Muscle-specific Taz knockout versus wild type: gastrocnemius proteome of mice fed fish oil

Loss of the cardiolipin-remodelling enzyme tafazzin (TAZ) causes Barth syndrome, a mitochondrial disease of muscle and heart. Mice lacking Taz only in skeletal muscle and wild-type controls were both fed for 10 weeks a high-fat diet supplemented with menhaden fish oil, a source of the omega-3 fatty acids EPA and DHA. Gastrocnemius proteins of the two genotypes were then compared.

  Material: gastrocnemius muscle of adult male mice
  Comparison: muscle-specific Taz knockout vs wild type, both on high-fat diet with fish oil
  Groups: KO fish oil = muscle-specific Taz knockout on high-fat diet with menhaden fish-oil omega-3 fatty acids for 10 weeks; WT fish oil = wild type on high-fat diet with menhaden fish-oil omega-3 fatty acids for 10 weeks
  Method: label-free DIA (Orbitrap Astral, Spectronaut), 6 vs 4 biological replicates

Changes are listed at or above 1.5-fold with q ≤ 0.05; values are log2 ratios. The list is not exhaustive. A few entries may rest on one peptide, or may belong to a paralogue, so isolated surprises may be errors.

Of 4142 proteins compared, 72 were higher and 55 lower in “KO fish oil” than in “WT fish oil”.

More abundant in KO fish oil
{"gene": "Psat1", "protein name": "Phosphoserine aminotransferase", "log2 ratio": "+3.4", "same direction in": "6/6", "q": "2e-07"}
{"gene": "Asns", "protein name": "Asparagine synthetase [glutamine-hydrolyzing]", "log2 ratio": "+3.4", "same direction in": "6/6", "q": "4e-06"}
{"gene": "Reep6", "protein name": "Receptor expression-enhancing protein 6", "log2 ratio": "+2.8", "same direction in": "6/6", "q": "9e-07"}
{"gene": "Slc7a5", "protein name": "Large neutral amino acids transporter small subunit 1", "log2 ratio": "+2.2", "same direction in": "6/6", "q": 0.002}
{"gene": "Cped1", "protein name": "Cadherin-like and PC-esterase domain containing 1", "log2 ratio": "+2.1", "same direction in": "6/6", "q": 0.02}
{"gene": "Pck2", "protein name": "Phosphoenolpyruvate carboxykinase [GTP], mitochondrial", "log2 ratio": "+1.7", "same direction in": "6/6", "q": "3e-05"}
{"gene": "Phyhd1", "protein name": "Phytanoyl-CoA dioxygenase domain-containing protein 1", "log2 ratio": "+1.6", "same direction in": "6/6", "q": 0.0002}
{"gene": "Sh2b1", "protein name": "SH2B adapter protein 1", "log2 ratio": "+1.5", "same direction in": "5/5", "q": 0.002}
{"gene": "Xpot", "protein name": "Exportin-T", "log2 ratio": "+1.5", "same direction in": "6/6", "q": 0.0002}
{"gene": "Acot2", "protein name": "Acyl-coenzyme A thioesterase 2, mitochondrial", "log2 ratio": "+1.4", "same direction in": "6/6", "q": 0.0002}
{"gene": "Aldh1l2", "protein name": "Mitochondrial 10-formyltetrahydrofolate dehydrogenase", "log2 ratio": "+1.3", "same direction in": "6/6", "q": 0.0003}
{"gene": "Fam185a", "protein name": "Protein FAM185A", "log2 ratio": "+1.3", "same direction in": "6/6", "q": "5e-05"}
{"gene": "Timm8b", "protein name": "Mitochondrial import inner membrane translocase subunit Tim8 B", "log2 ratio": "+1.3", "same direction in": "6/6", "q": "7e-07"}
{"gene": "Stbd1", "protein name": "Starch-binding domain-containing protein 1", "log2 ratio": "+1.3", "same direction in": "6/6", "q": 0.001}
{"gene": "Plin3", "protein name": "Perilipin-3", "log2 ratio": "+1.3", "same direction in": "6/6", "q": 0.0005}
{"gene": "Pycr2", "protein name": "Pyrroline-5-carboxylate reductase 2", "log2 ratio": "+1.2", "same direction in": "6/6", "q": "7e-06"}
{"gene": "Dguok", "protein name": "Deoxyguanosine kinase, mitochondrial", "log2 ratio": "+1.2", "same direction in": "6/6", "q": 0.02}
{"gene": "Plgrkt", "protein name": "Plasminogen receptor (KT)", "log2 ratio": "+1.0", "same direction in": "6/6", "q": "3e-05"}
{"gene": "Gars1", "protein name": "Glycine--tRNA ligase", "log2 ratio": "+1.0", "same direction in": "6/6", "q": "4e-07"}
{"gene": "Pih1d1", "protein name": "PIH1 domain-containing protein 1", "log2 ratio": "+1.0", "same direction in": "6/6", "q": 0.03}
{"gene": "Pgam5", "protein name": "Serine/threonine-protein phosphatase PGAM5, mitochondrial", "log2 ratio": "+1.0", "same direction in": "6/6", "q": "4e-07"}
{"gene": "Tfb1m", "protein name": "Dimethyladenosine transferase 1, mitochondrial", "log2 ratio": "+0.9", "same direction in": "6/6", "q": 0.02}
{"gene": "Diablo", "protein name": "Diablo IAP-binding mitochondrial protein", "log2 ratio": "+0.9", "same direction in": "6/6", "q": "6e-06"}
{"gene": "Extl1", "protein name": "Exostosin-like 1", "log2 ratio": "+0.9", "same direction in": "6/6", "q": 0.01}
{"gene": "Bltp1", "protein name": "Bridge-like lipid transfer protein family member 1", "log2 ratio": "+0.9", "same direction in": "6/6", "q": 0.01}
{"gene": "Cyb5r1", "protein name": "NADH-cytochrome b5 reductase 1", "log2 ratio": "+0.9", "same direction in": "6/6", "q": 0.0001}
{"gene": "Slc44a2", "protein name": "Choline transporter-like protein 2", "log2 ratio": "+0.9", "same direction in": "6/6", "q": 0.0005}
{"gene": "Gsto1", "protein name": "Glutathione S-transferase omega-1", "log2 ratio": "+0.9", "same direction in": "6/6", "q": "4e-05"}
{"gene": "Trim30b", "protein name": "Tripartite motif-containing 30B", "log2 ratio": "+0.9", "same direction in": "6/6", "q": 0.01}
{"gene": "Fbl", "protein name": "rRNA 2'-O-methyltransferase fibrillarin", "log2 ratio": "+0.9", "same direction in": "6/6", "q": 0.01}
{"gene": "Sars1", "protein name": "Serine--tRNA ligase, cytoplasmic", "log2 ratio": "+0.8", "same direction in": "6/6", "q": "4e-07"}
{"gene": "Elac2", "protein name": "Zinc phosphodiesterase ELAC protein 2", "log2 ratio": "+0.8", "same direction in": "6/6", "q": 0.005}
{"gene": "Cav2", "protein name": "Caveolin-2", "log2 ratio": "+0.8", "same direction in": "6/6", "q": 0.02}
{"gene": "Cd9", "protein name": "CD9 antigen", "log2 ratio": "+0.8", "same direction in": "6/6", "q": 0.008}
{"gene": "Wfs1", "protein name": "Wolframin", "log2 ratio": "+0.8", "same direction in": "6/6", "q": 0.0008}
{"gene": "Hrc", "protein name": "Histidine rich calcium binding protein", "log2 ratio": "+0.8", "same direction in": "6/6", "q": 0.002}
{"gene": "Nup85", "protein name": "Nuclear pore complex protein Nup85", "log2 ratio": "+0.8", "same direction in": "6/6", "q": 0.004}
{"gene": "Gpt2", "protein name": "Alanine aminotransferase 2", "log2 ratio": "+0.8", "same direction in": "6/6", "q": 0.0002}
{"gene": "Psph", "protein name": "Phosphoserine phosphatase", "log2 ratio": "+0.8", "same direction in": "6/6", "q": "3e-05"}
{"gene": "Cav3", "protein name": "Caveolin-3", "log2 ratio": "+0.8", "same direction in": "6/6", "q": 0.01}
{"gene": "Spart", "protein name": "Spartin", "log2 ratio": "+0.7", "same direction in": "6/6", "q": 0.0005}
{"gene": "Timm17b", "protein name": "Mitochondrial import inner membrane translocase subunit Tim17-B", "log2 ratio": "+0.7", "same direction in": "6/6", "q": 0.008}
{"gene": "Abra", "protein name": "Actin-binding Rho-activating protein", "log2 ratio": "+0.7", "same direction in": "6/6", "q": 0.001}
{"gene": "Mrps25", "protein name": "Small ribosomal subunit protein mS25", "log2 ratio": "+0.7", "same direction in": "6/6", "q": 0.0008}
{"gene": "Shmt2", "protein name": "Serine hydroxymethyltransferase, mitochondrial", "log2 ratio": "+0.7", "same direction in": "6/6", "q": "4e-06"}
{"gene": "Uqcc3", "protein name": "Ubiquinol-cytochrome-c reductase complex assembly factor 3", "log2 ratio": "+0.7", "same direction in": "6/6", "q": 0.0002}
{"gene": "Fth1", "protein name": "Ferritin heavy chain", "log2 ratio": "+0.7", "same direction in": "6/6", "q": 0.0007}
{"gene": "Gbe1", "protein name": "1,4-alpha-glucan-branching enzyme", "log2 ratio": "+0.7", "same direction in": "6/6", "q": 0.003}
{"gene": "Hspb7", "protein name": "Heat shock protein beta-7", "log2 ratio": "+0.7", "same direction in": "6/6", "q": 0.0005}
{"gene": "Ears2", "protein name": "Nondiscriminating glutamyl-tRNA synthetase EARS2, mitochondrial", "log2 ratio": "+0.7", "same direction in": "6/6", "q": 0.0002}
{"gene": "Eif4ebp1", "protein name": "Eukaryotic translation initiation factor 4E-binding protein 1", "log2 ratio": "+0.7", "same direction in": "6/6", "q": 0.008}
{"gene": "Lgals8", "protein name": "Galectin-8", "log2 ratio": "+0.7", "same direction in": "6/6", "q": 0.02}
{"gene": "Fbxo7", "protein name": "F-box only protein 7", "log2 ratio": "+0.7", "same direction in": "6/6", "q": 0.02}
{"gene": "H1-2", "protein name": "Histone H1.2", "log2 ratio": "+0.7", "same direction in": "6/6", "q": 0.03}
{"gene": "Mecp2", "protein name": "Methyl-CpG-binding protein 2", "log2 ratio": "+0.7", "same direction in": "6/6", "q": 0.02}
{"gene": "Slc39a7", "protein name": "Zinc transporter SLC39A7", "log2 ratio": "+0.7", "same direction in": "5/5", "q": 0.05}
{"gene": "Ca3", "protein name": "Carbonic anhydrase 3", "log2 ratio": "+0.7", "same direction in": "6/6", "q": 0.001}
{"gene": "Neurl2", "protein name": "Neuralized-like protein 2", "log2 ratio": "+0.7", "same direction in": "6/6", "q": 0.05}
{"gene": "Akt1", "protein name": "RAC-alpha serine/threonine-protein kinase", "log2 ratio": "+0.7", "same direction in": "6/6", "q": 0.009}
{"gene": "Dgke", "protein name": "Diacylglycerol kinase epsilon", "log2 ratio": "+0.7", "same direction in": "5/5", "q": 0.03}
{"gene": "Timm13", "protein name": "Mitochondrial import inner membrane translocase subunit Tim13", "log2 ratio": "+0.6", "same direction in": "6/6", "q": 0.0008}
{"gene": "Nt5c", "protein name": "5'(3')-deoxyribonucleotidase, cytosolic type", "log2 ratio": "+0.6", "same direction in": "6/6", "q": 0.0002}
{"gene": "Myh10", "protein name": "Myosin-10", "log2 ratio": "+0.6", "same direction in": "6/6", "q": 0.002}
{"gene": "Cav1", "protein name": "Caveolin-1", "log2 ratio": "+0.6", "same direction in": "6/6", "q": 0.03}
{"gene": "Mrps34", "protein name": "Small ribosomal subunit protein mS34", "log2 ratio": "+0.6", "same direction in": "6/6", "q": 0.009}
{"gene": "H1-5", "protein name": "Histone H1.5", "log2 ratio": "+0.6", "same direction in": "6/6", "q": 0.01}
{"gene": "Noa1", "protein name": "Nitric oxide-associated protein 1", "log2 ratio": "+0.6", "same direction in": "4/4", "q": 0.03}
{"gene": "Hspa9", "protein name": "Stress-70 protein, mitochondrial", "log2 ratio": "+0.6", "same direction in": "6/6", "q": 0.002}
{"gene": "Eif2b4", "protein name": "Translation initiation factor eIF2B subunit delta", "log2 ratio": "+0.6", "same direction in": "6/6", "q": 0.0002}
{"gene": "Bax", "protein name": "Apoptosis regulator BAX", "log2 ratio": "+0.6", "same direction in": "6/6", "q": 0.0004}
{"gene": "Nars1", "protein name": "Asparagine--tRNA ligase, cytoplasmic", "log2 ratio": "+0.6", "same direction in": "6/6", "q": "4e-05"}
{"gene": "Dkc1", "protein name": "H/ACA ribonucleoprotein complex subunit DKC1", "log2 ratio": "+0.6", "same direction in": "6/6", "q": 0.007}

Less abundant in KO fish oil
{"symbol": "Alas1", "protein": "5-aminolevulinate synthase, non-specific, mitochondrial", "log2 ratio": -1.6, "same direction in": "4/4", "q": 0.001}
{"symbol": "Tmem65", "protein": "Transmembrane protein 65", "log2 ratio": -1.4, "same direction in": "6/6", "q": "3e-05"}
{"symbol": "Mylk4", "protein": "Myosin light chain kinase family member 4", "log2 ratio": -1.3, "same direction in": "4/4", "q": 0.04}
{"symbol": "Hccs", "protein": "Holocytochrome c-type synthase", "log2 ratio": -1.2, "same direction in": "6/6", "q": "3e-05"}
{"symbol": "Ptges2", "protein": "Prostaglandin E synthase 2", "log2 ratio": -1.1, "same direction in": "6/6", "q": "5e-06"}
{"symbol": "Aspa", "protein": "Aspartoacylase", "log2 ratio": -1.1, "same direction in": "6/6", "q": 0.001}
{"symbol": "Ankrd2", "protein": "Ankyrin repeat domain-containing protein 2", "log2 ratio": -1.1, "same direction in": "6/6", "q": 0.0003}
{"symbol": "Mcu", "protein": "Calcium uniporter protein, mitochondrial", "log2 ratio": -1.1, "same direction in": "6/6", "q": "3e-05"}
{"symbol": "Smoc2", "protein": "SPARC-related modular calcium-binding protein 2", "log2 ratio": -1.0, "same direction in": "6/6", "q": 0.0002}
{"symbol": "Tmem126a", "protein": "Transmembrane protein 126A", "log2 ratio": -1.0, "same direction in": "6/6", "q": "4e-07"}
{"symbol": "Grb14", "protein": "Growth factor receptor-bound protein 14", "log2 ratio": -1.0, "same direction in": "6/6", "q": 0.004}
{"symbol": "Asb4", "protein": "Ankyrin repeat and SOCS box protein 4", "log2 ratio": -1.0, "same direction in": "6/6", "q": 0.02}
{"symbol": "Mb", "protein": "Myoglobin", "log2 ratio": -1.0, "same direction in": "6/6", "q": 0.001}
{"symbol": "Plbd1", "protein": "Phospholipase B-like 1", "log2 ratio": -0.9, "same direction in": "3/3", "q": 0.02}
{"symbol": "Acadvl", "protein": "Very long-chain specific acyl-CoA dehydrogenase, mitochondrial", "log2 ratio": -0.9, "same direction in": "6/6", "q": "4e-06"}
{"symbol": "Maob", "protein": "Amine oxidase [flavin-containing] B", "log2 ratio": -0.9, "same direction in": "6/6", "q": 0.0005}
{"symbol": "Adck1", "protein": "AarF domain-containing protein kinase 1", "log2 ratio": -0.9, "same direction in": "6/6", "q": 0.0002}
{"symbol": "Cycs", "protein": "Cytochrome c, somatic", "log2 ratio": -0.9, "same direction in": "6/6", "q": "2e-05"}
{"symbol": "Amy1", "protein": "Alpha-amylase 1", "log2 ratio": -0.9, "same direction in": "6/6", "q": 0.001}
{"symbol": "Micu2", "protein": "Calcium uptake protein 2, mitochondrial", "log2 ratio": -0.9, "same direction in": "3/3", "q": 0.02}
{"symbol": "Cab39l", "protein": "Calcium-binding protein 39-like", "log2 ratio": -0.9, "same direction in": "6/6", "q": 0.001}
{"symbol": "Pet100", "protein": "Protein PET100 homolog, mitochondrial", "log2 ratio": -0.9, "same direction in": "6/6", "q": 0.0005}
{"symbol": "Styx", "protein": "Serine/threonine/tyrosine-interacting protein", "log2 ratio": -0.8, "same direction in": "5/5", "q": 0.02}
{"symbol": "Maip1", "protein": "m-AAA protease-interacting protein 1, mitochondrial", "log2 ratio": -0.8, "same direction in": "6/6", "q": 0.005}
{"symbol": "Coq8a", "protein": "Atypical kinase COQ8A, mitochondrial", "log2 ratio": -0.8, "same direction in": "6/6", "q": "2e-05"}
{"symbol": "Pon3", "protein": "Serum paraoxonase/lactonase 3", "log2 ratio": -0.8, "same direction in": "6/6", "q": "2e-05"}
{"symbol": "Mpc1", "protein": "Mitochondrial pyruvate carrier 1", "log2 ratio": -0.8, "same direction in": "6/6", "q": "2e-05"}
{"symbol": "Wls", "protein": "Protein wntless homolog", "log2 ratio": -0.8, "same direction in": "6/6", "q": 0.02}
{"symbol": "Mgst1", "protein": "Microsomal glutathione S-transferase 1", "log2 ratio": -0.8, "same direction in": "6/6", "q": 0.04}
{"symbol": "Slc25a20", "protein": "Mitochondrial carnitine/acylcarnitine carrier protein", "log2 ratio": -0.7, "same direction in": "6/6", "q": "4e-05"}
{"symbol": "Coq7", "protein": "NADPH-dependent 3-demethoxyubiquinone 3-hydroxylase, mitochondrial", "log2 ratio": -0.7, "same direction in": "6/6", "q": "7e-06"}
{"symbol": "Bola3", "protein": "BolA-like protein 3", "log2 ratio": -0.7, "same direction in": "6/6", "q": 0.001}
{"symbol": "Ucp3", "protein": "Putative mitochondrial transporter UCP3", "log2 ratio": -0.7, "same direction in": "6/6", "q": 0.02}
{"symbol": "Tmem160", "protein": "Transmembrane protein 160", "log2 ratio": -0.7, "same direction in": "6/6", "q": 0.001}
{"symbol": "Endog", "protein": "Endonuclease G, mitochondrial", "log2 ratio": -0.7, "same direction in": "6/6", "q": "7e-06"}
{"symbol": "Mterf2", "protein": "Transcription termination factor 2, mitochondrial", "log2 ratio": -0.7, "same direction in": "6/6", "q": 0.003}
{"symbol": "Micu1", "protein": "Calcium uptake protein 1, mitochondrial", "log2 ratio": -0.7, "same direction in": "6/6", "q": 0.002}
{"symbol": "Nos1", "protein": "Nitric oxide synthase 1", "log2 ratio": -0.7, "same direction in": "6/6", "q": 0.005}
{"symbol": "Mfn1", "protein": "Mitofusin-1", "log2 ratio": -0.7, "same direction in": "6/6", "q": "7e-05"}
{"symbol": "Dglucy", "protein": "D-glutamate cyclase, mitochondrial", "log2 ratio": -0.7, "same direction in": "6/6", "q": 0.0002}
{"symbol": "Aldh1a1", "protein": "Aldehyde dehydrogenase 1A1", "log2 ratio": -0.7, "same direction in": "6/6", "q": 0.003}
{"symbol": "Cyp27a1", "protein": "Sterol 26-hydroxylase, mitochondrial", "log2 ratio": -0.7, "same direction in": "6/6", "q": 0.002}
{"symbol": "Slc25a22", "protein": "Mitochondrial glutamate carrier 1", "log2 ratio": -0.7, "same direction in": "6/6", "q": 0.02}
{"symbol": "Maoa", "protein": "Amine oxidase [flavin-containing] A", "log2 ratio": -0.7, "same direction in": "6/6", "q": 0.0001}
{"symbol": "Mpc2", "protein": "Mitochondrial pyruvate carrier 2", "log2 ratio": -0.7, "same direction in": "6/6", "q": "1e-05"}
{"symbol": "Opa3", "protein": "Optic atrophy 3 protein homolog", "log2 ratio": -0.6, "same direction in": "6/6", "q": 0.005}
{"symbol": "Ephx2", "protein": "Bifunctional epoxide hydrolase 2", "log2 ratio": -0.6, "same direction in": "6/6", "q": 0.0002}
{"symbol": "Mstn", "protein": "Growth/differentiation factor 8", "log2 ratio": -0.6, "same direction in": "6/6", "q": 0.006}
{"symbol": "Chchd2", "protein": "Coiled-coil-helix-coiled-coil-helix domain-containing protein 2", "log2 ratio": -0.6, "same direction in": "6/6", "q": 0.0005}
{"symbol": "Optn", "protein": "Optineurin", "log2 ratio": -0.6, "same direction in": "6/6", "q": 0.03}
{"symbol": "Hexb", "protein": "Beta-hexosaminidase subunit beta", "log2 ratio": -0.6, "same direction in": "6/6", "q": 0.04}
{"symbol": "Cnst", "protein": "Consortin", "log2 ratio": -0.6, "same direction in": "6/6", "q": 0.02}
{"symbol": "Myo16", "protein": "Unconventional myosin-XVI", "log2 ratio": -0.6, "same direction in": "6/6", "q": 0.006}
{"symbol": "Micu3", "protein": "Calcium uptake protein 3, mitochondrial", "log2 ratio": -0.6, "same direction in": "6/6", "q": 0.02}
{"symbol": "Smyd2", "protein": "N-lysine methyltransferase SMYD2", "log2 ratio": -0.6, "same direction in": "6/6", "q": 0.002}

Even on the fish-oil diet, knockout muscle shows strong increases in amino-acid synthesis and transport proteins (Psat1 and Asns each about 11-fold; Slc7a5, Pycr2, Aldh1l2), consistent with a persistent mitochondrial stress response. Mitochondrial proteins dominate the decreases, among them Mcu, Micu2, cytochrome c, Hccs, Alas1, Acadvl and the pyruvate carrier Mpc1.